== Caenorhabditis elegans CELE_R13D11.4, aralkylamine N-acetyltransferase ==

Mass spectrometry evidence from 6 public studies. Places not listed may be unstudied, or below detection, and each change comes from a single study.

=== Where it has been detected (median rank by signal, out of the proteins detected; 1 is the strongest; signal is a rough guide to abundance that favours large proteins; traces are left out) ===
  dauer larva | no. 2000 of 3100 (1 study)
  whole organism | no. 2800 of 5200 (2 studies, 2500 to 3000)
  young adult | no. 2800 of 4900 (1 study)
  whole body | no. 3200 of 5100 (2 studies, 3100 to 3300)

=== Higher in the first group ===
  adult day 12 vs adult day 2, both control RNAi [whole adult Caenorhabditis elegans worms fed E. coli HT115]: 2.3× (n=5)